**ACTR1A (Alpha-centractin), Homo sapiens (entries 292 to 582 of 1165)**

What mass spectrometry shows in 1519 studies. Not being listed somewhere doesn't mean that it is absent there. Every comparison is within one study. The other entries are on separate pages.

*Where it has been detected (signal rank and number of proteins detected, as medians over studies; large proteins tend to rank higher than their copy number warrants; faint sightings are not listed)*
meningioma; no. 430 of 1600 (2 studies, 410 to 450)
thrombus; no. 450 of 1800 (2 studies, 390 to 500)
HEK293 Flp-In cells; no. 980 of 8400 (1 study)
carotid atherosclerotic plaque; no. 590 of 3000 (2 studies, 460 to 720)
anterior lens capsule; no. 790 of 5500 (1 study)
patient-derived tumoroids; no. 880 of 6600 (1 study)
NCI-H1975 cells; no. 800 of 5500 (2 studies, 570 to 1000)
macrophages; no. 650 of 3600 (2 studies, 440 to 860)
tumor interstitial fluid; no. 520 of 2200 (1 study)
bladder cancer cell lines; no. 760 of 4900 (1 study)
NCI-H2030 cells; no. 820 of 5600 (2 studies, 370 to 1300)
SK-N-BE(2)-C cells; no. 750 of 4700 (1 study)
KYSE-270 cells; no. 990 of 8300 (1 study)
SW480 cells; no. 890 of 6700 (8 studies, middle half 810 to 1100)
left ventricle; no. 770 of 5000 (5 studies, 610 to 1400)
cerebral thrombus; no. 250 of 530 (1 study)
high-grade glioma; no. 640 of 3500 (2 studies, 360 to 920)
urothelial tumoroids; no. 680 of 3800 (1 study)
gastric tumor tissue; no. 420 of 1500 (1 study)
MDA-MB-415 cells; no. 700 of 4000 (1 study)
placental villi (Homo sapiens with Zika virus); no. 620 of 3200 (1 study)
MEL202 R625G-DEG cells; no. 980 of 7900 (1 study)
olfactory neuroepithelial cells; no. 600 of 2900 (1 study)
NCI-H1650 cells; no. 640 of 3300 (1 study)
prefrontal cortex; no. 450 of 1600 (3 studies, 430 to 500)
lung tumor; no. 760 of 4700 (5 studies, 520 to 870)
left atrium; no. 810 of 5300 (1 study)
H226 cells; no. 630 of 3100 (1 study)
urothelial tumor cells; no. 680 of 3700 (1 study)
cortical plate; no. 570 of 2600 (1 study)
OV81.2 cells; no. 950 of 7200 (1 study)
colon submucosa/wall; no. 610 of 3000 (1 study)
Hs68 cells; no. 380 of 1200 (1 study)
enteroids; no. 890 of 6300 (1 study)
temporal artery; no. 730 of 4200 (1 study)
A1847 cells; no. 750 of 4400 (1 study)
SCC61 cells; no. 650 of 3300 (1 study)
HBEC3-KT cells; no. 770 of 4600 (1 study)
placental villi; no. 640 of 3200 (1 study)
neutrophils; no. 610 of 2900 (5 studies, 340 to 1400)
nasal mucosa; no. 720 of 4000 (1 study)
HCC1937 cells; no. 720 of 4100 (1 study)
naive T cells; no. 840 of 5400 (1 study)
cartilage chondrocytes; no. 630 of 3100 (1 study)
HAP1 cells; no. 960 of 7000 (12 studies, middle half 870 to 1400)
lymphoma cell lines; no. 1100 of 9100 (1 study)
NB1 cells; no. 1000 of 8300 (2 studies, 510 to 1600)
C3A cells; no. 680 of 3400 (1 study)
cultured cancer cells; no. 1100 of 8300 (1 study)
pheochromocytoma cells; no. 690 of 3600 (1 study)
P12-ICHIKAWA cells; no. 670 of 3300 (1 study)
BT-474 cells; no. 890 of 5800 (4 studies, 820 to 1300)
red blood cells; no. 330 of 800 (4 studies, 290 to 440)
HPNE cells; no. 820 of 4900 (1 study)
SCC13 cells; no. 770 of 4400 (1 study)
2-cell embryo; no. 910 of 6100 (1 study)
granulosa cells; no. 740 of 4000 (4 studies, 680 to 1300)
hESC-derived organoids; no. 1000 of 7200 (1 study)
HPB-ALL cells; no. 670 of 3200 (1 study)
myotubes; no. 590 of 2500 (3 studies, 530 to 910)
induced pluripotent stem cells; no. 980 of 7000 (20 studies, middle half 790 to 1200)
iPSC-derived midbrain progenitor cells; no. 960 of 6700 (1 study)
RKO cells; no. 860 of 5200 (9 studies, middle half 800 to 1000)
perirhinal cortex; no. 830 of 4900 (1 study)
CHME3 cells; no. 730 of 3800 (1 study)
MAST109 cells; no. 1100 of 8700 (1 study)
pancreatic duct-like organoids; no. 850 of 5200 (2 studies, 580 to 1100)
HFE cells; no. 490 of 1700 (1 study)
bone marrow mesenchymal stromal cells; no. 830 of 4800 (2 studies, 360 to 1300)
temporal cortex; no. 830 of 4800 (2 studies, 310 to 1300)
right atrial appendage; no. 750 of 3900 (1 study)
skin; no. 680 of 3200 (10 studies, middle half 590 to 870)
iPSC-derived macrophages; no. 810 of 4500 (4 studies, 770 to 1500)
HFFF-TERT fibroblasts (Homo sapiens with human cytomegalovirus); no. 920 of 5800 (1 study)
peripheral blood mononuclear cells; no. 930 of 5900 (5 studies, 650 to 1300)
low-density neutrophils; no. 690 of 3200 (1 study)
HK-2 cells (Homo sapiens with Severe acute respiratory syndrome coronavirus 2); no. 800 of 4300 (1 study)
ReN-derived astrocytes; no. 590 of 2300 (1 study)
A549 cells (Homo sapiens with Influenza B virus); no. 890 of 5300 (1 study)
PC-3 cells; no. 930 of 5800 (10 studies, middle half 830 to 1100)
SW620 cells; no. 870 of 5000 (6 studies, 740 to 1300)
UPMD2 cells; no. 690 of 3200 (1 study)
293T cells; no. 900 of 5400 (2 studies, 730 to 1100)
MIA PaCa-2 cells; no. 870 of 5100 (13 studies, middle half 750 to 950)
lung; no. 700 of 3200 (10 studies, middle half 620 to 890)
medulloblastoma tumor; no. 1100 of 8300 (1 study)
colon organoids; no. 710 of 3300 (3 studies, 540 to 910)
iPSC-derived cardioids; no. 830 of 4600 (1 study)
peripheral blood leukemia cells; no. 930 of 5600 (3 studies, 870 to 960)
H9 embryonic stem cells; no. 830 of 4600 (1 study)
retinal pigment epithelium; no. 1000 of 7100 (1 study)
IMR-90 cells; no. 1100 of 7500 (1 study)
prostate cancer cells; no. 1100 of 8400 (2 studies, 700 to 1600)
SK-HEP-1 cells; no. 750 of 3600 (1 study)
T2 cells; no. 850 of 4700 (1 study)
A549 cells (Homo sapiens with Human adenovirus C serotype 5); no. 930 of 5600 (1 study)
293T cells (Homo sapiens with Severe acute respiratory syndrome coronavirus 2); no. 1100 of 7600 (1 study)
U-87 MG cells; no. 890 of 5200 (4 studies, 640 to 1600)
Mast97 cells; no. 1200 of 8700 (1 study)
GP2d cells; no. 980 of 6200 (1 study)
germinal vesicle oocytes; no. 970 of 6000 (1 study)
Hs 766T cells; no. 610 of 2400 (2 studies, 600 to 620)
pancreatic stellate cells; no. 640 of 2600 (2 studies, 440 to 850)
Panc 10.05 cells; no. 930 of 5500 (1 study)
retina; no. 800 of 4100 (2 studies, 230 to 1400)
T24 cells; no. 690 of 3000 (3 studies, 450 to 940)
HUVEC-CS cells; no. 970 of 5900 (1 study)
Caki-1 cells; no. 660 of 2800 (2 studies, 610 to 720)
NALM-6 cells; no. 1100 of 8100 (1 study)
induced hepatocytes; no. 970 of 5900 (1 study)
craniopharyngioma; no. 760 of 3600 (1 study)
epidermis; no. 570 of 2100 (4 studies, 440 to 880)
chorionic villi; no. 350 of 770 (1 study)
conventional CD4+ T cells; no. 690 of 3000 (1 study)
menstrual blood-derived mesenchymal stem cells; no. 460 of 1300 (1 study)
SGBS preadipocytes; no. 650 of 2600 (1 study)
bronchoalveolar lavage fluid; no. 870 of 4600 (1 study)
LNCaP-abl cells; no. 550 of 1900 (1 study)
thyroid gland; no. 820 of 4100 (2 studies, 520 to 1100)
breast cell lines; no. 620 of 2300 (1 study)
choroid plexus organoids; no. 1000 of 6300 (1 study)
intestinal epithelial cell monolayers; no. 950 of 5500 (1 study)
H1792 cells; no. 690 of 2900 (1 study)
SaOS-2 cells; no. 1100 of 7000 (1 study)
HEK293A cells; no. 850 of 4400 (1 study)
regulatory T cells; no. 720 of 3100 (1 study)
Caki-2 cells; no. 740 of 3300 (1 study)
anus; no. 660 of 2600 (1 study)
monocyte-derived dendritic cells; no. 600 of 2100 (1 study)
ACHN cells; no. 760 of 3400 (1 study)
SW48 cells; no. 760 of 3400 (1 study)
MOLM-13 cells; no. 910 of 4800 (4 studies, 750 to 1900)
BEAS-2B cells; no. 940 of 5100 (2 studies, 840 to 1000)
subcutaneous adipose tissue; no. 730 of 3100 (4 studies, 620 to 880)
jejunal enterocytes; no. 1000 of 6200 (1 study)
bone marrow mesenchymal stem cells; no. 830 of 4000 (3 studies, 290 to 1200)
HCT116 cells; no. 960 of 5300 (33 studies, middle half 750 to 1300)
peripheral blood AML blasts; no. 980 of 5500 (1 study)
NCI-H838 cells; no. 740 of 3100 (1 study)
CD34+ bone marrow cells; no. 840 of 4100 (1 study)
dermal interstitial fluid; no. 480 of 1300 (1 study)
HT-1080 cells; no. 940 of 5000 (5 studies, 530 to 1800)
Merkel cell carcinoma xenograft tumor (Homo sapiens with Mus musculus); no. 1400 of 11000 (1 study)
chronic lymphocytic leukemia cells; no. 820 of 3800 (3 studies, 780 to 1000)
pancreatic islets; no. 910 of 4700 (3 studies, 740 to 990)
breast; no. 690 of 2600 (5 studies, 510 to 1100)
mammary epithelial and breast cancer cell lines; no. 880 of 4300 (1 study)
AsPC-1 cells; no. 850 of 4000 (3 studies, 490 to 1900)
monocytes (Homo sapiens with Zika virus); no. 720 of 2800 (1 study)
MDA-MB-231-LM2 cells; no. 1000 of 5600 (1 study)
MDA-MB-468 cells; no. 1000 of 5600 (5 studies, 660 to 2000)
skeletal muscle; no. 630 of 2100 (16 studies, middle half 470 to 880)
esophagus; no. 790 of 3400 (5 studies, 430 to 1100)
gingival crevicular fluid (Homo sapiens with microbial community); no. 680 of 2500 (1 study)
leukemic stem/progenitor cells; no. 1200 of 7800 (1 study)
NT2 cells; no. 1100 of 6100 (2 studies, 920 to 1200)
cholangiocytes; no. 1200 of 7500 (1 study)
aortic valve; no. 850 of 3800 (1 study)
H460 cells; no. 950 of 4800 (2 studies, 720 to 1200)
myocardium; no. 730 of 2800 (1 study)
UM-UC-3 cells; no. 880 of 4100 (2 studies, 860 to 900)
SK-MEL-147 cells; no. 1200 of 8000 (1 study)
SUM159PT cells; no. 1000 of 5600 (6 studies, 680 to 1700)
pluripotent stem cells; no. 1000 of 5600 (1 study)
sural nerve; no. 420 of 920 (1 study)
NLF cells; no. 830 of 3600 (1 study)
NT2-D1 cells; no. 960 of 4800 (1 study)
HPDE cells; no. 700 of 2500 (1 study)
triple-negative breast cancer cells; no. 660 of 2300 (1 study)
Calu-3 cells (Homo sapiens with Severe acute respiratory syndrome coronavirus 2); no. 1200 of 7400 (4 studies, 850 to 1800)
intrahepatic cholangiocarcinoma cell lines; no. 720 of 2700 (1 study)
BJ fibroblasts; no. 700 of 2500 (1 study)
occipital artery; no. 900 of 4200 (1 study)
Patu-T cells; no. 740 of 2800 (1 study)
sonicate fluid; no. 610 of 1900 (2 studies, 540 to 680)
HCA2 fibroblasts; no. 620 of 2000 (1 study)
2102Ep cells; no. 790 of 3200 (1 study)
CFPAC-1 cells; no. 660 of 2200 (2 studies, 640 to 670)
SU-DIPGXIII cells; no. 720 of 2600 (1 study)
MO3.13 cells; no. 630 of 2000 (3 studies, 180 to 640)
gastric tumor stroma; no. 560 of 1500 (1 study)
MelJuSo cells; no. 1000 of 5000 (2 studies, 740 to 1300)
KCNR cells; no. 1300 of 8700 (1 study)
tumor pericytes; no. 1100 of 5600 (1 study)
embryonic stem cells; no. 1200 of 7100 (6 studies, 920 to 3200)
BT-20 cells; no. 1100 of 6000 (2 studies)
skin mast cells; no. 770 of 2900 (1 study)
MFM223 and MDA-MB-231 cells; no. 1200 of 6900 (1 study)
tonsil; no. 860 of 3600 (2 studies, 710 to 1000)
liver microtissues; no. 520 of 1300 (1 study)
Huh7 xenograft tumor (Homo sapiens with Mus musculus); no. 950 of 4400 (1 study)
pancreatic tumor stroma; no. 630 of 1900 (1 study)
OE33 cells; no. 970 of 4600 (2 studies, 930 to 1000)
Huh7 cells; no. 1200 of 7000 (12 studies, middle half 910 to 1300)
jejunal enteroids; no. 1200 of 6700 (1 study)
breast tumor; no. 920 of 4100 (7 studies, 820 to 1400)
esophageal epithelium; no. 720 of 2500 (1 study)
endometrium; no. 900 of 4000 (1 study)
A375R cells; no. 1100 of 5600 (1 study)
MKN cells; no. 680 of 2200 (1 study)
SUIT-2 cells; no. 690 of 2300 (2 studies, 660 to 720)
BE(2)-C cells; no. 1100 of 5400 (2 studies, 970 to 1200)
BT12 cells; no. 700 of 2400 (1 study)
3D bone model; no. 840 of 3300 (1 study)
alveolar type 2 epithelial cells; no. 740 of 2600 (1 study)
dermis; no. 730 of 2500 (2 studies, 630 to 830)
iPSC-derived neural stem cells (Homo sapiens with Dengue virus); no. 560 of 1500 (1 study)
HepAD38 cells; no. 970 of 4400 (1 study)
SW1710 cells; no. 740 of 2500 (1 study)
Huh7 cells (Homo sapiens with Severe acute respiratory syndrome coronavirus 2); no. 1100 of 5900 (2 studies, 940 to 1300)
ovary; no. 880 of 3600 (2 studies)
skull bone marrow; no. 970 of 4300 (1 study)
iPSC-derived podocytes; no. 860 of 3400 (1 study)
K562 cells; no. 1100 of 5900 (23 studies, middle half 890 to 1400)
CD3+ T cells; no. 820 of 3100 (1 study)
skeletal muscle fibers; no. 660 of 2000 (6 studies, 520 to 1000)
THP-1 macrophages (Homo sapiens with Vaccinia virus); no. 1300 of 7200 (1 study)
A431/CCKBR cells; no. 880 of 3500 (1 study)
jejunal mucosa; no. 1200 of 6400 (1 study)
PL45 cells; no. 740 of 2500 (1 study)
SUP-T1 cells; no. 780 of 2700 (2 studies, 630 to 920)
lymphoblastoid cells; no. 900 of 3600 (2 studies, 760 to 1000)
exocrine pancreas; no. 1100 of 5800 (2 studies, 1100 to 1200)
adipose tissue mast cells; no. 820 of 3000 (1 study)
acute myeloid leukemia cells; no. 990 of 4300 (1 study)
MCF-7 cells; no. 980 of 4200 (36 studies, middle half 720 to 1300)
SF188 cells; no. 800 of 2800 (1 study)
heart left ventricle; no. 840 of 3100 (5 studies, 520 to 1600)
thymus; no. 840 of 3100 (1 study)
786-O cells; no. 660 of 1900 (2 studies, 630 to 690)
reticulocytes; no. 520 of 1200 (1 study)
EBC-1 cells; no. 1100 of 5000 (2 studies, 710 to 1400)
stem cell-derived cardiomyocyte aggregates; no. 960 of 4000 (1 study)
DLD-1 cells; no. 940 of 3800 (9 studies, middle half 820 to 1100)
iPSC-derived cardiomyocyte differentiation culture; no. 1000 of 4400 (1 study)
iPSC-derived cardiac cells; no. 1300 of 6800 (1 study)
iPSC-derived neural stem cells; no. 600 of 1500 (1 study)
92-1 cells; no. 830 of 2900 (1 study)
melanoma; no. 1300 of 7300 (3 studies, 810 to 2700)
kidney cortex; no. 1000 of 4600 (2 studies, 830 to 1300)
Huh1 cells; no. 1200 of 5900 (2 studies)
blood neutrophils; no. 910 of 3500 (10 studies, middle half 600 to 1500)
cerebellar cortex; no. 600 of 1500 (1 study)
PNT1A cells; no. 1100 of 5300 (1 study)
CD8+ T cells; no. 790 of 2600 (3 studies, 730 to 1200)
BLM cells; no. 1400 of 7700 (1 study)
JSQ-3 cells; no. 880 of 3300 (1 study)
colon mucosa; no. 950 of 3700 (4 studies, 530 to 1600)
HT-29 cells; no. 1300 of 7100 (6 studies, 870 to 2300)
MCF10A cells; no. 1000 of 4500 (10 studies, middle half 740 to 1300)
colon; no. 1000 of 4400 (7 studies, 290 to 1200)
HPAC cells; no. 770 of 2400 (3 studies, 720 to 1200)
cardiac microtissue; no. 900 of 3300 (1 study)
MV4-11 cells; no. 1300 of 6300 (6 studies, 860 to 1700)
hematopoietic stem cells; no. 930 of 3500 (1 study)
ARPE-19 cells; no. 1300 of 6600 (2 studies, 760 to 1800)
blastocyst; no. 1200 of 5800 (1 study)
iPSC-derived neural stem cells (Homo sapiens with Zika virus); no. 610 of 1500 (1 study)
A2780 cells; no. 1200 of 6100 (4 studies, 720 to 3200)
LNCaP cells; no. 1100 of 5000 (8 studies, middle half 1000 to 1200)
HD-MB03 cells; no. 1000 of 4300 (2 studies, 870 to 1200)
HFFF2 cells (Homo sapiens with Human betaherpesvirus 5); no. 1300 of 6800 (1 study)
bone marrow plasma cells; no. 1100 of 4900 (2 studies, 1000 to 1200)
dentate gyrus; no. 1100 of 4900 (1 study)
MM.1S cells; no. 1200 of 5600 (8 studies, middle half 1000 to 1600)
stem cell-derived cerebral organoids; no. 1200 of 5600 (1 study)
colorectal adenoma; no. 1300 of 6300 (2 studies, 1200 to 1300)
B cells; no. 1100 of 4400 (2 studies, 900 to 1200)
tear fluid; no. 880 of 3000 (5 studies, 510 to 1300)
SK-N-SH cells (Homo sapiens with Severe acute respiratory syndrome coronavirus 2); no. 1100 of 4600 (1 study)
iPS cells; no. 930 of 3400 (5 studies, 590 to 1200)
seminal vesicle; no. 690 of 1800 (1 study)
HepG2 cells; no. 1300 of 6000 (20 studies, middle half 1000 to 1400)
SKOV3-IP1 cells; no. 1300 of 6300 (1 study)
T cells; no. 990 of 3700 (7 studies, 330 to 1600)
AMO-1 cells; no. 1000 of 3900 (2 studies, 820 to 1200)
naive B cells; no. 930 of 3300 (2 studies, 880 to 990)
mesangial cells; no. 1300 of 6800 (1 study)
primary hepatocytes; no. 1100 of 4900 (3 studies, 1100 to 1400)
T-ALL cells; no. 1400 of 7500 (1 study)
neural retina; no. 460 of 810 (1 study)
iPSC-derived neural cells; no. 1500 of 8300 (1 study)
kidney; no. 910 of 3100 (8 studies, middle half 710 to 1200)
22Rv1 cells; no. 1200 of 5100 (9 studies, middle half 770 to 1400)
MKL-1 cells (Homo sapiens with Merkel cell polyomavirus); no. 1000 of 3900 (1 study)
pelvis bone marrow; no. 1200 of 5500 (1 study)
HCCLM3 cells; no. 1300 of 5800 (1 study)
THP-1 macrophages; no. 1100 of 4800 (9 studies, middle half 790 to 1300)
subplate; no. 470 of 830 (1 study)
leukocytes; no. 490 of 880 (1 study)
MUTZ-3 cells; no. 1100 of 4200 (1 study)